== PF3D7_0407500, Mitochondrial carrier protein, putative, Plasmodium falciparum ==

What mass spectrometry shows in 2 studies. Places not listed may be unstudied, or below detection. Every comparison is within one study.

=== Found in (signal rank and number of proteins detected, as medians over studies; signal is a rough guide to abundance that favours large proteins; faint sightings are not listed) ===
- gametocytes	rank 2100 of 4300 (1 study)
- asexual blood stage (Plasmodium falciparum with Homo sapiens)	rank 3100 of 5900 (1 study)
- cultured cells	rank 2800 of 4100 (1 study)